Proteome of resting primary human peripheral blood B cells [1-262 of 6831]

B cells were purified from human donor blood by negative selection, and live CD19+ cells were sorted by flow cytometry before any culture or infection. Each sample pools cells from four donors. These resting cells serve as the starting point for a time course of Epstein-Barr virus infection.

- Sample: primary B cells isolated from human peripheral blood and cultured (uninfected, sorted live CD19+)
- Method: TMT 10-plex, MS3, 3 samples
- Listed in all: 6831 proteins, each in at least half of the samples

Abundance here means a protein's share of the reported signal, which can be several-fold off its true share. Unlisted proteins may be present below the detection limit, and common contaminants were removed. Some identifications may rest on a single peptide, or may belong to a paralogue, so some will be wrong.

Neuroblast differentiation-associated protein AHNAK (AHNAK): 0.72%; Histone H2B type 2-F (H2BC18): 0.67%; Histone H3.1 (H3C1): 0.59%; Plectin (PLEC): 0.47%; Histone H1.3 (H1-3): 0.42%; Myosin-9 (MYH9): 0.4%; Histone H4 (H4C1): 0.35%; High mobility group protein B1 (HMGB1): 0.31%; Histone H1.5 (H1-5): 0.29%; Rho GDP-dissociation inhibitor 2 (ARHGDIB): 0.26%; Filamin-A (FLNA): 0.26%; Spectrin alpha chain, non-erythrocytic 1 (SPTAN1): 0.25%.
Nuclear mitotic apparatus protein 1 (NUMA1): 0.24%; DNA-dependent protein kinase catalytic subunit (PRKDC): 0.23%; Coronin-1A (CORO1A): 0.22%; Talin-1 (TLN1): 0.22%; Lamin-B1 (LMNB1): 0.22%; Poly [ADP-ribose] polymerase 1 (PARP1): 0.22%; Nucleolin (NCL): 0.22%; Spectrin beta chain, non-erythrocytic 1 (SPTBN1): 0.21%; Adenylyl cyclase-associated protein 1 (CAP1): 0.21%; Cytoplasmic dynein 1 heavy chain 1 (DYNC1H1): 0.2%; Heterochromatin protein 1-binding protein 3 (HP1BP3): 0.2%; Moesin (MSN): 0.2%.
Histone H2AX (H2AX): 0.2%; Leukotriene A-4 hydrolase (LTA4H): 0.19%; Receptor-type tyrosine-protein phosphatase C (PTPRC): 0.19%; Treacle protein (TCOF1): 0.18%; Splicing factor, proline- and glutamine-rich (SFPQ): 0.18%; Calpastatin (CAST): 0.18%; Glyceraldehyde-3-phosphate dehydrogenase (GAPDH): 0.17%; Structural maintenance of chromosomes protein 1A (SMC1A): 0.17%; E3 SUMO-protein ligase RanBP2 (RANBP2): 0.16%; Intermembrane lipid transfer protein VPS13C (VPS13C): 0.16%; Nucleoprotein TPR (TPR): 0.16%; Ezrin (EZR): 0.16%.
Heterogeneous nuclear ribonucleoprotein U (HNRNPU): 0.16%; Microtubule-actin cross-linking factor 1, isoforms 1/2/3/4/5 (MACF1): 0.16%; Heterogeneous nuclear ribonucleoprotein M (HNRNPM): 0.16%; Cofilin-1 (CFL1): 0.15%; Vimentin (VIM): 0.15%; Phosphoglycerate kinase 1 (PGK1): 0.14%; E3 ubiquitin-protein ligase MYCBP2 (MYCBP2): 0.14%; Methyl-CpG-binding protein 2 (MECP2): 0.14%; U5 small nuclear ribonucleoprotein 200 kDa helicase (SNRNP200): 0.14%; Ras GTPase-activating-like protein IQGAP1 (IQGAP1): 0.14%; Sister chromatid cohesion protein PDS5 homolog B (PDS5B): 0.14%; Histone H1.2 (H1-2): 0.13%.
Structural maintenance of chromosomes flexible hinge domain-containing protein 1 (SMCHD1): 0.13%; Heat shock protein HSP 90-alpha (HSP90AA1): 0.12%; Pre-mRNA-processing-splicing factor 8 (PRPF8): 0.12%; High mobility group protein HMG-I/HMG-Y (HMGA1): 0.12%; Rho GTPase-activating protein 25 (ARHGAP25): 0.12%; 1-phosphatidylinositol 4,5-bisphosphate phosphodiesterase gamma-2 (PLCG2): 0.12%; Structural maintenance of chromosomes protein 3 (SMC3): 0.12%; Heat shock cognate 71 kDa protein (HSPA8): 0.12%; Vinculin (VCL): 0.12%; Elongation factor 2 (EEF2): 0.12%; Tyrosine-protein kinase SYK (SYK): 0.12%; Switch-associated protein 70 (SWAP70): 0.12%.
Serine-protein kinase ATM (ATM): 0.12%; Triosephosphate isomerase (TPI1): 0.12%; B-cell scaffold protein with ankyrin repeats (BANK1): 0.11%; Testin (TES): 0.11%; Dedicator of cytokinesis protein 8 (DOCK8): 0.11%; Plastin-2 (LCP1): 0.11%; Sarcoplasmic/endoplasmic reticulum calcium ATPase 3 (ATP2A3): 0.11%; Phosphatidylinositol 3,4,5-trisphosphate 5-phosphatase 1 (INPP5D): 0.11%; Stress-induced-phosphoprotein 1 (STIP1): 0.11%; Brain acid soluble protein 1 (BASP1): 0.11%; DNA topoisomerase 2-beta (TOP2B): 0.11%; Non-histone chromosomal protein HMG-14 (HMGN1): 0.11%.
Transaldolase (TALDO1): 0.11%; Heat shock 70 kDa protein 4 (HSPA4): 0.11%; Cordon-bleu protein-like 1 (COBLL1): 0.11%; ATP synthase F(1) complex subunit alpha, mitochondrial (ATP5F1A): 0.11%; X-ray repair cross-complementing protein 5 (XRCC5): 0.11%; DNA repair protein RAD50 (RAD50): 0.11%; Apoptotic chromatin condensation inducer in the nucleus (ACIN1): 0.11%; Hexokinase-1 (HK1): 0.1%; Biorientation of chromosomes in cell division protein 1-like 1 (BOD1L1): 0.1%; DNA-directed RNA polymerase II subunit RPB1 (POLR2A): 0.1%; Interleukin enhancer-binding factor 3 (ILF3): 0.1%; 14-3-3 protein zeta/delta (YWHAZ): 0.1%.
Nucleolar transcription factor 1 (UBTF): 0.1%; ATP-citrate synthase (ACLY): 0.099%; Huntingtin-interacting protein 1-related protein (HIP1R): 0.098%; Microtubule-associated protein 4 (MAP4): 0.098%; 4-trimethylaminobutyraldehyde dehydrogenase (ALDH9A1): 0.096%; Gamma-interferon-inducible protein 16 (IFI16): 0.095%; Tyrosine-protein kinase BAZ1B (BAZ1B): 0.095%; Kinectin (KTN1): 0.094%; Inositol 1,4,5-trisphosphate-gated calcium channel ITPR1 (ITPR1): 0.093%; Phosphopentomutase (PGM2): 0.093%; Programmed cell death 6-interacting protein (PDCD6IP): 0.092%; Alpha-enolase (ENO1): 0.092%.
Cytosolic non-specific dipeptidase (CNDP2): 0.092%; Non-POU domain-containing octamer-binding protein (NONO): 0.091%; Hematopoietic lineage cell-specific protein (HCLS1): 0.091%; Protein kinase C beta type (PRKCB): 0.091%; Heterogeneous nuclear ribonucleoprotein U-like protein 2 (HNRNPUL2): 0.091%; Filamin-B (FLNB): 0.089%; Peptidyl-prolyl cis-trans isomerase A (PPIA): 0.089%; ATP-dependent DNA helicase Q1 (RECQL): 0.089%; Sister chromatid cohesion protein PDS5 homolog A (PDS5A): 0.089%; Heterogeneous nuclear ribonucleoprotein L (HNRNPL): 0.089%; Protein disulfide-isomerase A3 (PDIA3): 0.088%; Tyrosine-protein phosphatase non-receptor type 6 (PTPN6): 0.086%.
Transketolase (TKT): 0.086%; Profilin-1 (PFN1): 0.086%; Fructose-bisphosphate aldolase A (ALDOA): 0.086%; MICOS complex subunit MIC60 (IMMT): 0.085%; Lymphocyte-specific protein 1 (LSP1): 0.085%; PC4 and SFRS1-interacting protein (PSIP1): 0.085%; Polyubiquitin-C (UBC): 0.085%; SWI/SNF complex subunit SMARCC2 (SMARCC2): 0.085%; SAFB-like transcription modulator (SLTM): 0.085%; PHD finger protein 3 (PHF3): 0.085%; Pro-interleukin-16 (IL16): 0.084%; Bifunctional glutamate/proline--tRNA ligase (EPRS1): 0.084%.
NAD(P) transhydrogenase, mitochondrial (NNT): 0.083%; Activated RNA polymerase II transcriptional coactivator p15 (SUB1): 0.083%; Echinoderm microtubule-associated protein-like 4 (EML4): 0.083%; Ubiquitin-like modifier-activating enzyme 6 (UBA6): 0.083%; X-ray repair cross-complementing protein 6 (XRCC6): 0.083%; T-complex protein 1 subunit theta (CCT8): 0.082%; Glutamate dehydrogenase 1, mitochondrial (GLUD1): 0.082%; RUN and FYVE domain-containing protein 1 (RUFY1): 0.082%; High mobility group nucleosome-binding domain-containing protein 3 (HMGN3): 0.082%; Eukaryotic translation initiation factor 3 subunit A (EIF3A): 0.082%; Rho GTPase-activating protein 45 (ARHGAP45): 0.081%; [F-actin]-monooxygenase MICAL3 (MICAL3): 0.081%.
Cell cycle and apoptosis regulator protein 2 (CCAR2): 0.079%; Mitochondrial adenyl nucleotide antiporter SLC25A24 (SLC25A24): 0.079%; Spliceosome associated factor 3, U4/U6 recycling protein (SART3): 0.079%; A-kinase anchor protein 13 (AKAP13): 0.079%; Dedicator of cytokinesis protein 11 (DOCK11): 0.079%; Elongation factor 1-alpha 2 (EEF1A2): 0.079%; CapZ-interacting protein (RCSD1): 0.078%; Transcriptional regulator ATRX (ATRX): 0.078%; Small ribosomal subunit protein eS1 (RPS3A): 0.078%; E3 ubiquitin-protein ligase RNF213 (RNF213): 0.078%; Bromodomain-containing protein 4 (BRD4): 0.078%; Protein PRRC2C (PRRC2C): 0.077%.
Peroxiredoxin-1 (PRDX1): 0.077%; Clathrin heavy chain 1 (CLTC): 0.077%; Ubiquitin carboxyl-terminal hydrolase 9X (USP9X): 0.077%; Golgin subfamily B member 1 (GOLGB1): 0.076%; Transcription intermediary factor 1-beta (TRIM28): 0.076%; Histone H1.10 (H1-10): 0.076%; Catalase (CAT): 0.076%; Nipped-B-like protein (NIPBL): 0.076%; Tubulin beta-2A chain (TUBB2A): 0.076%; Histone H1.4 (H1-4): 0.076%; ATP-dependent RNA helicase A (DHX9): 0.076%; Heterogeneous nuclear ribonucleoproteins A2/B1 (HNRNPA2B1): 0.076%.
YLP motif-containing protein 1 (YLPM1): 0.076%; Rho-associated protein kinase 1 (ROCK1): 0.076%; T-complex protein 1 subunit epsilon (CCT5): 0.075%; Nucleophosmin (NPM1): 0.075%; Large ribosomal subunit protein uL3 (RPL3): 0.075%; Intersectin-2 (ITSN2): 0.074%; Early endosome antigen 1 (EEA1): 0.074%; Splicing factor 3B subunit 1 (SF3B1): 0.074%; Thyroid hormone receptor-associated protein 3 (THRAP3): 0.073%; TRAF3-interacting JNK-activating modulator (TRAF3IP3): 0.072%; Protein phosphatase 1 regulatory subunit 12A (PPP1R12A): 0.072%; Heterogeneous nuclear ribonucleoprotein A3 (HNRNPA3): 0.072%.
Ubiquitin-like modifier-activating enzyme 1 (UBA1): 0.072%; Rab GDP dissociation inhibitor beta (GDI2): 0.071%; Matrin-3 (MATR3): 0.071%; Far upstream element-binding protein 2 (KHSRP): 0.071%; 60 kDa heat shock protein, mitochondrial (HSPD1): 0.071%; Tyrosine-protein kinase CSK (CSK): 0.071%; Leydig cell tumor 10 kDa protein homolog (C19orf53): 0.071%; Heterogeneous nuclear ribonucleoprotein R (HNRNPR): 0.07%; Probable ATP-dependent RNA helicase DDX17 (DDX17): 0.07%; Chromodomain-helicase-DNA-binding protein 4 (CHD4): 0.07%; Neutral alpha-glucosidase AB (GANAB): 0.07%; Aconitate hydratase, mitochondrial (ACO2): 0.07%.
Trifunctional enzyme subunit alpha, mitochondrial (HADHA): 0.07%; Lipopolysaccharide-responsive and beige-like anchor protein (LRBA): 0.069%; A-kinase anchor protein 9 (AKAP9): 0.069%; Leucine-rich repeat flightless-interacting protein 1 (LRRFIP1): 0.069%; Heterogeneous nuclear ribonucleoprotein K (HNRNPK): 0.069%; Glyoxalase domain-containing protein 4 (GLOD4): 0.069%; Host cell factor 1 (HCFC1): 0.069%; Hepatoma-derived growth factor (HDGF): 0.069%; Zinc finger protein 512 (ZNF512): 0.069%; DNA repair nuclease/redox regulator APEX1 (APEX1): 0.069%; Putative elongation factor 1-alpha-like 3 (EEF1A1P5): 0.069%; Stress-70 protein, mitochondrial (HSPA9): 0.068%.
Rab GTPase-binding effector protein 1 (RABEP1): 0.068%; WD repeat-containing protein 1 (WDR1): 0.068%; Unconventional myosin-XVIIIa (MYO18A): 0.068%; Nesprin-2 (SYNE2): 0.068%; Far upstream element-binding protein 1 (FUBP1): 0.068%; Dedicator of cytokinesis protein 10 (DOCK10): 0.067%; Transcriptional repressor CTCF (CTCF): 0.067%; Actin-related protein 2/3 complex subunit 2 (ARPC2): 0.067%; Charged multivesicular body protein 1b (CHMP1B): 0.067%; E3 ubiquitin-protein ligase UBR4 (UBR4): 0.067%; Serrate RNA effector molecule homolog (SRRT): 0.067%; Double-stranded RNA-specific adenosine deaminase (ADAR): 0.067%.
Centriolin (CNTRL): 0.066%; ATP-dependent RNA helicase DHX15 (DHX15): 0.066%; DNA topoisomerase 1 (TOP1): 0.066%; Rho guanine nucleotide exchange factor 18 (ARHGEF18): 0.066%; Histone-lysine N-methyltransferase 2A (KMT2A): 0.065%; Actin-related protein 3 (ACTR3): 0.065%; Rho guanine nucleotide exchange factor 1 (ARHGEF1): 0.065%; High mobility group nucleosome-binding domain-containing protein 4 (HMGN4): 0.065%; Band 4.1-like protein 2 (EPB41L2): 0.065%; Pinin (PNN): 0.064%; Serine/threonine-protein kinase 10 (STK10): 0.064%; Stalled ribosome sensor GCN1 (GCN1): 0.064%.
Polyunsaturated fatty acid 5-lipoxygenase (ALOX5): 0.064%; Thymosin beta-10 (TMSB10): 0.064%; B-cell receptor-associated protein 31 (BCAP31): 0.064%; Cullin-associated NEDD8-dissociated protein 1 (CAND1): 0.064%; Transgelin-2 (TAGLN2): 0.063%; Lupus La protein (SSB): 0.063%; Proto-oncogene vav (VAV1): 0.063%; Large ribosomal subunit protein uL18 (RPL5): 0.063%; Protein RRP5 homolog (PDCD11): 0.063%; Alcohol dehydrogenase class-3 (ADH5): 0.063%; FACT complex subunit SPT16 (SUPT16H): 0.063%; Coatomer subunit alpha (COPA): 0.062%.
RNA-binding motif protein, X chromosome (RBMX): 0.062%; Calreticulin (CALR): 0.062%; Spermatid perinuclear RNA-binding protein (STRBP): 0.062%; Elongation factor Tu, mitochondrial (TUFM): 0.062%; High mobility group protein B2 (HMGB2): 0.061%; Probable ATP-dependent RNA helicase DDX46 (DDX46): 0.061%; Spliceosome RNA helicase DDX39B (DDX39B): 0.061%; Zinc finger protein 638 (ZNF638): 0.061%; AMP deaminase 3 (AMPD3): 0.061%; THUMP domain-containing protein 1 (THUMPD1): 0.061%; H/ACA ribonucleoprotein complex subunit DKC1 (DKC1): 0.06%; Tyrosine-protein kinase BTK (BTK): 0.06%.
Ubiquitin carboxyl-terminal hydrolase 24 (USP24): 0.06%; Death-inducer obliterator 1 (DIDO1): 0.06%; Protein flightless-1 homolog (FLII): 0.06%; Protein DEK (DEK): 0.06%; Heterogeneous nuclear ribonucleoproteins C1/C2 (HNRNPC): 0.06%; Citrate synthase, mitochondrial (CS): 0.059%; Paired amphipathic helix protein Sin3a (SIN3A): 0.059%; Fibronectin (FN1): 0.059%; Splicing factor 3B subunit 2 (SF3B2): 0.059%; Septin-9 (SEPTIN9): 0.059%; LIM and SH3 domain protein 1 (LASP1): 0.059%; Scaffold attachment factor B2 (SAFB2): 0.059%.
RNA cytosine C(5)-methyltransferase NSUN2 (NSUN2): 0.059%; Protein 4.1 (EPB41): 0.059%; Protein polybromo-1 (PBRM1): 0.058%; Paraspeckle component 1 (PSPC1): 0.058%; SWI/SNF-related matrix-associated actin-dependent regulator of chromatin subfamily A member 4 (SMARCA4): 0.058%; Unconventional myosin-IXb (MYO9B): 0.058%; Transitional endoplasmic reticulum ATPase (VCP): 0.058%; Torsin-1A-interacting protein 1 (TOR1AIP1): 0.058%; Nucleolar protein 58 (NOP58): 0.057%; Leucine-rich PPR motif-containing protein, mitochondrial (LRPPRC): 0.057%.

Histones, the linker histone H1 variants and HMGB1 rank near the top, as expected for small quiescent lymphocytes whose volume is mostly nucleus. The leukocyte markers PTPRC (CD45), CORO1A and ARHGDIB are among the most abundant proteins, together with actin-cytoskeleton components such as MYH9, filamin-A and talin-1.